Title: PA0574 Fido domain-containing protein in Pseudomonas aeruginosa [Q9I5W2]

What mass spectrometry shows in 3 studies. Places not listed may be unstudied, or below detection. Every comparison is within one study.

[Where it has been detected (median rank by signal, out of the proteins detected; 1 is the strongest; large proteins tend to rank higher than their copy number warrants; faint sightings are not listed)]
- cultured cells (Pseudomonas aeruginosa with Pseudomonas phage WCHPA-P1)	no. 1900 of 3400 (1 study)
- cultured cells (Pseudomonas aeruginosa with Pseudomonas phage phiKZ)	no. 1900 of 3300 (1 study)
- cultured cells	no. 2300 of 3700 (2 studies, 1800 to 2700)